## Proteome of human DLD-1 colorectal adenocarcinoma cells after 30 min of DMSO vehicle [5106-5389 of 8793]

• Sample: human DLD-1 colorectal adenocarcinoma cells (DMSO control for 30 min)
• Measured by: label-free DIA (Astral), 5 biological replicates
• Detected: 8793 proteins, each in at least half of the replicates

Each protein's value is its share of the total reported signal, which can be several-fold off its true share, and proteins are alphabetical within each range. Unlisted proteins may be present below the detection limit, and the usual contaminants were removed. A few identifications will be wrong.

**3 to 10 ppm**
ACAP2 (Arf-GAP with coiled-coil, ANK repeat and PH domain-containing protein 2); ACOX3 (Peroxisomal acyl-coenzyme A oxidase 3); ACTR6 (Actin-related protein 6); ACTR8 (Actin-related protein 8); ADAM17 (Disintegrin and metalloproteinase domain-containing protein 17); AGO3 (Protein argonaute-3); AKAP10 (A-kinase anchor protein 10, mitochondrial); AKAP12 (A-kinase anchor protein 12); ALG13 (UDP-N-acetylglucosamine transferase subunit ALG13); ALKBH4 (Alpha-ketoglutarate-dependent dioxygenase alkB homolog 4); ALKBH7 (Alpha-ketoglutarate-dependent dioxygenase alkB homolog 7, mitochondrial); AMZ2 (Archaemetzincin-2); AP1G2 (AP-1 complex subunit gamma-like 2); ARID4A (AT-rich interactive domain-containing protein 4A); ATG2A (Autophagy-related protein 2 homolog A); ATP11B (Phospholipid-transporting ATPase IF); BIRC2 (Baculoviral IAP repeat-containing protein 2); BMP2K (BMP-2-inducible protein kinase); BOD1 (Biorientation of chromosomes in cell division protein 1); BOLA1 (BolA-like protein 1); BTN2A1 (Butyrophilin subfamily 2 member A1); CASC3 (Protein CASC3); CASTOR2 (Cytosolic arginine sensor for mTORC1 subunit 2); CBR4 (3-oxoacyl-[acyl-carrier-protein] reductase); CCDC32 (Coiled-coil domain-containing protein 32); CCNB2 (G2/mitotic-specific cyclin-B2).
CDK5RAP2 (CDK5 regulatory subunit-associated protein 2); CDS1 (Phosphatidate cytidylyltransferase 1); CENPB (Major centromere autoantigen B); CENPP (Centromere protein P); CENPU (Centromere protein U); CHCHD2 (Coiled-coil-helix-coiled-coil-helix domain-containing protein 2); CHD7 (Chromodomain-helicase-DNA-binding protein 7); CINP (Cyclin-dependent kinase 2-interacting protein); CLP1 (Polyribonucleotide 5'-hydroxyl-kinase Clp1); CMTM4 (CKLF-like MARVEL transmembrane domain-containing protein 4); COBL (Protein cordon-bleu); COBLL1 (Cordon-bleu protein-like 1); COMMD7 (COMM domain-containing protein 7); COQ8B (Atypical kinase COQ8B, mitochondrial); COX19 (Cytochrome c oxidase assembly protein COX19); CTIF (CBP80/20-dependent translation initiation factor); CYB5R2 (NADH-cytochrome b5 reductase 2); DCAF11 (DDB1- and CUL4-associated factor 11); DDX19B (ATP-dependent RNA helicase DDX19B); DERPC (Decreased expression in renal and prostate cancer protein); DHX33 (ATP-dependent RNA helicase DHX33); DHX35 (Probable ATP-dependent RNA helicase DHX35); DICER1 (Endoribonuclease Dicer); DMXL1 (DmX-like protein 1); DNAJC16 (DnaJ homolog subfamily C member 16); DNM1 (Dynamin-1).
DST (Dystonin); DUS2 (tRNA-dihydrouridine(20) synthase [NAD(P)+]-like); DUSP23 (Dual specificity protein phosphatase 23); EAPP (E2F-associated phosphoprotein); EHBP1 (EH domain-binding protein 1); EIF2AK1 (Eukaryotic translation initiation factor 2-alpha kinase 1); ERCC1 (DNA excision repair protein ERCC-1); ERCC5 (DNA excision repair protein ERCC-5); ERCC6 (DNA excision repair protein ERCC-6); ERF (ETS domain-containing transcription factor ERF); ETNK1 (Ethanolamine kinase 1); EXOC6B (Exocyst complex component 6B); FADS1 (Acyl-CoA (8-3)-desaturase); FAM83G (Protein FAM83G); FAM8A1 (Protein FAM8A1); FANCD2 (Fanconi anemia group D2 protein); FARS2 (Phenylalanine--tRNA ligase, mitochondrial); FBXO21 (F-box only protein 21); FNDC3B (Fibronectin type III domain-containing protein 3B); FOXJ3 (Forkhead box protein J3); GAB2 (GRB2-associated-binding protein 2); GATA6 (Transcription factor GATA-6); GCFC2 (Intron Large complex component GCFC2); GLRX2 (Glutaredoxin-2, mitochondrial); GLT8D1 (Glycosyltransferase 8 domain-containing protein 1); GNB1L (Guanine nucleotide-binding protein subunit beta-like protein 1).
GPAT3 (Glycerol-3-phosphate acyltransferase 3); GPAT4 (Glycerol-3-phosphate acyltransferase 4); GPATCH3 (G patch domain-containing protein 3); GPC4 (Glypican-4); GRB7 (Growth factor receptor-bound protein 7); GSTCD (Glutathione S-transferase C-terminal domain-containing protein); HAUS5 (HAUS augmin-like complex subunit 5); HDAC3 (Histone deacetylase 3); HELZ (Probable helicase with zinc finger domain); HJURP (Holliday junction recognition protein); HLA-DRA (HLA class II histocompatibility antigen, DR alpha chain); IGFBP7 (Insulin-like growth factor-binding protein 7); IKBKB (Inhibitor of nuclear factor kappa-B kinase subunit beta); IMPA2 (Inositol monophosphatase 2); IMUP (Immortalization up-regulated protein); ING1 (Inhibitor of growth protein 1); INTS2 (Integrator complex subunit 2); INTS7 (Integrator complex subunit 7); IPPK (Inositol-pentakisphosphate 2-kinase); IRF2 (Interferon regulatory factor 2); IRF6 (Interferon regulatory factor 6); ITFG1 (T-cell immunomodulatory protein); ITSN1 (Intersectin-1); KCTD5 (BTB/POZ domain-containing protein KCTD5); KDM2A (Lysine-specific demethylase 2A); KDM4A (Lysine-specific demethylase 4A).
KHDC4 (KH homology domain-containing protein 4); KIAA0319L (Dyslexia-associated protein KIAA0319-like protein); KIAA1217 (Sickle tail protein homolog); KIF15 (Kinesin-like protein KIF15); KIF1C (Kinesin-like protein KIF1C); KRTCAP3 (Keratinocyte-associated protein 3); L3MBTL2 (Lethal(3)malignant brain tumor-like protein 2); LENG8 (Leukocyte receptor cluster member 8); LONP2 (Lon protease homolog 2, peroxisomal); LRCH1 (Leucine-rich repeat and calponin homology domain-containing protein 1); LRRC8A (Volume-regulated anion channel subunit LRRC8A); MAP1B (Microtubule-associated protein 1B); MAPKAP1 (Target of rapamycin complex 2 subunit MAPKAP1); MASTL (Serine/threonine-protein kinase greatwall); MEAF6 (Chromatin modification-related protein MEAF6); MED12 (Mediator of RNA polymerase II transcription subunit 12); MFSD12 (Major facilitator superfamily domain-containing protein 12); MGAT4B (Alpha-1,3-mannosyl-glycoprotein 4-beta-N-acetylglucosaminyltransferase B); MLLT1 (Protein ENL); MLST8 (Target of rapamycin complex subunit LST8); MOCS3 (Adenylyltransferase and sulfurtransferase MOCS3); MRM1 (rRNA methyltransferase 1, mitochondrial); MRPL20 (Large ribosomal subunit protein bL20m); MTCL1 (Microtubule cross-linking factor 1); MTERF4 (Transcription termination factor 4, mitochondrial); MTFP1 (Mitochondrial fission process protein 1).
MYO19 (Unconventional myosin-XIX); NABP2 (SOSS complex subunit B1); NAGLU (Alpha-N-acetylglucosaminidase); NEPRO (Nucleolus and neural progenitor protein); NFKBIB (NF-kappa-B inhibitor beta); NMRK1 (Nicotinamide riboside kinase 1); NOPCHAP1 (NOP protein chaperone 1); NOTCH2 (Neurogenic locus notch homolog protein 2); NPC1 (NPC intracellular cholesterol transporter 1); NRBF2 (Nuclear receptor-binding factor 2); NRP1 (Neuropilin-1); NT5C3B (7-methylguanosine phosphate-specific 5'-nucleotidase); NTAQ1 (Protein N-terminal glutamine amidohydrolase); OGFRL1 (Opioid growth factor receptor-like protein 1); OIP5 (Protein Mis18-beta); OXLD1 (Oxidoreductase-like domain-containing protein 1); PACS1 (Phosphofurin acidic cluster sorting protein 1); PANK2 (Pantothenate kinase 2, mitochondrial); PARL (Presenilin-associated rhomboid-like protein, mitochondrial); PARP10 (Protein mono-ADP-ribosyltransferase PARP10); PARP2 (Poly [ADP-ribose] polymerase 2); PARP9 (Protein mono-ADP-ribosyltransferase PARP9); PDCL (Phosducin-like protein); PDK1 ([Pyruvate dehydrogenase (acetyl-transferring)] kinase isozyme 1, mitochondrial); PEX5 (Peroxisomal targeting signal 1 receptor); PHF20L1 (PHD finger protein 20-like protein 1).
PHLDB2 (Pleckstrin homology-like domain family B member 2); PHRF1 (PHD and RING finger domain-containing protein 1); PICK1 (PRKCA-binding protein); PIGU (GPI-anchor transamidase component PIGU); PJA2 (E3 ubiquitin-protein ligase Praja-2); PKP4 (Plakophilin-4); PLBD1 (Phospholipase B-like 1); PLPP1 (Phospholipid phosphatase 1); POLR3C (DNA-directed RNA polymerase III subunit RPC3); POLR3F (DNA-directed RNA polymerase III subunit RPC6); PTEN (Phosphatidylinositol 3,4,5-trisphosphate 3-phosphatase and dual-specificity protein phosphatase PTEN); PTPN12 (Tyrosine-protein phosphatase non-receptor type 12); PTPRA (Receptor-type tyrosine-protein phosphatase alpha); PTPRE (Receptor-type tyrosine-protein phosphatase epsilon); PTPRJ (Receptor-type tyrosine-protein phosphatase eta); PTTG1IP (Pituitary tumor-transforming gene 1 protein-interacting protein); PUS7L (Pseudouridylate synthase PUS7L); PXK (PX domain-containing protein kinase-like protein); RAB12 (Ras-related protein Rab-12); RAB27A (Ras-related protein Rab-27A); RAB29 (Ras-related protein Rab-7L1); RAB3IP (Rab-3A-interacting protein); RABEPK (Rab9 effector protein with kelch motifs); RABGAP1L (Rab GTPase-activating protein 1-like); RANBP10 (Ran-binding protein 10); RBM38 (RNA-binding protein 38).
RBSN (Rabenosyn-5); RCOR3 (REST corepressor 3); RFT1 (Man(5)GlcNAc(2)-PP-dolichol translocation protein RFT1); RHBDD2 (Rhomboid domain-containing protein 2); RILPL1 (RILP-like protein 1); RIN1 (Ras and Rab interactor 1); RMND1 (Required for meiotic nuclear division protein 1 homolog); RNASEH1 (Ribonuclease H1); RNF123 (E3 ubiquitin-protein ligase RNF123); RNF170 (E3 ubiquitin-protein ligase RNF170); RPTOR (Regulatory-associated protein of mTOR); RREB1 (Ras-responsive element-binding protein 1); RTN4IP1 (NAD(P)H oxidoreductase RTN4IP1, mitochondrial); RWDD2B (RWD domain-containing protein 2B); SAP130 (Histone deacetylase complex subunit SAP130); SAV1 (Protein salvador homolog 1); SCRN3 (Secernin-3); SDC4 (Syndecan-4); SDR39U1 (Epimerase family protein SDR39U1); SEC14L2 (SEC14-like protein 2); SECISBP2 (Selenocysteine insertion sequence-binding protein 2); SERINC3 (Serine incorporator 3); SH3BGRL2 (SH3 domain-binding glutamic acid-rich-like protein 2); SIAE (Sialate O-acetylesterase); SIPA1L3 (Signal-induced proliferation-associated 1-like protein 3); SIRT3 (NAD-dependent protein deacetylase sirtuin-3, mitochondrial).
SKA1 (SKA complex subunit 1); SLC12A4 (Solute carrier family 12 member 4); SLC25A17 (Peroxisomal membrane protein PMP34); SLC33A1 (Acetyl-coenzyme A transporter 1); SLC41A3 (Solute carrier family 41 member 3); SLC9A6 (Sodium/hydrogen exchanger 6); SMYD3 (Histone-lysine N-methyltransferase SMYD3); SNIP1 (Smad nuclear-interacting protein 1); SNX30 (Sorting nexin-30); SORT1 (Sortilin); SQOR (Sulfide:quinone oxidoreductase, mitochondrial); SRSF8 (Serine/arginine-rich splicing factor 8); STAMBPL1 (AMSH-like protease); STARD9 (StAR-related lipid transfer protein 9); STK11IP (Serine/threonine-protein kinase 11-interacting protein); STK35 (Serine/threonine-protein kinase 35); STX16 (Syntaxin-16); SYNE2 (Nesprin-2); SYNJ2 (Synaptojanin-2); SYNRG (Synergin gamma); TADA1 (Transcriptional adapter 1); TAF2 (Transcription initiation factor TFIID subunit 2); TAF4 (Transcription initiation factor TFIID subunit 4); TANC1 (Protein TANC1); TANC2 (Protein TANC2); TARBP2 (RISC-loading complex subunit TARBP2).
TBC1D13 (TBC1 domain family member 13); TBC1D2 (TBC1 domain family member 2A); TBL1X (F-box-like/WD repeat-containing protein TBL1X); TCF20 (Transcription factor 20); TDRD3 (Tudor domain-containing protein 3); TEX30 (Testis-expressed protein 30); TGFBRAP1 (Transforming growth factor-beta receptor-associated protein 1); THADA (tRNA (32-2'-O)-methyltransferase regulator THADA); THAP4 (Peroxynitrite isomerase THAP4); TLK2 (Serine/threonine-protein kinase tousled-like 2); TMEM109 (Voltage-gated monoatomic cation channel TMEM109); TMEM147 (BOS complex subunit TMEM147); TMEM161A (Transmembrane protein 161A); TMEM181 (Transmembrane protein 181); TMEM245 (Transmembrane protein 245); TONSL (Tonsoku-like protein); TP53I3 (Quinone oxidoreductase PIG3); TRAPPC6B (Trafficking protein particle complex subunit 6B); TRAPPC8 (Trafficking protein particle complex subunit 8); TRIM32 (E3 ubiquitin-protein ligase TRIM32); TRMT61B (tRNA (adenine(58)-N(1))-methyltransferase, mitochondrial); TRMU (Mitochondrial tRNA-specific 2-thiouridylase 1); TRPM7 (Transient receptor potential cation channel subfamily M member 7); TSEN54 (tRNA-splicing endonuclease subunit Sen54); TSPAN4 (Tetraspanin-4); TUT7 (Terminal uridylyltransferase 7).
TWSG1 (Twisted gastrulation protein homolog 1); UBALD1 (UBA-like domain-containing protein 1); UBE2J1 (Ubiquitin-conjugating enzyme E2 J1); UBR3 (E3 ubiquitin-protein ligase UBR3); UEVLD (Ubiquitin-conjugating enzyme E2 variant 3); UIMC1 (BRCA1-A complex subunit RAP80); USP16 (Ubiquitin carboxyl-terminal hydrolase 16); USP28 (Ubiquitin carboxyl-terminal hydrolase 28); USP4 (Ubiquitin carboxyl-terminal hydrolase 4); VPS37B (Vacuolar protein sorting-associated protein 37B); WFS1 (Wolframin); WIPI2 (WD repeat domain phosphoinositide-interacting protein 2); WRAP53 (Telomerase Cajal body protein 1); YIF1A (Protein YIF1A); YIF1B (Protein YIF1B); YTHDC2 (3'-5' RNA helicase YTHDC2); ZCCHC3 (Zinc finger CCHC domain-containing protein 3); ZDHHC3 (Palmitoyltransferase ZDHHC3); ZGPAT (Zinc finger CCCH-type with G patch domain-containing protein); ZMYM2 (Zinc finger MYM-type protein 2); ZNF281 (Zinc finger protein 281); ZNF511 (Zinc finger protein 511); ZNF787 (Zinc finger protein 787); ZYG11B (Protein zyg-11 homolog B).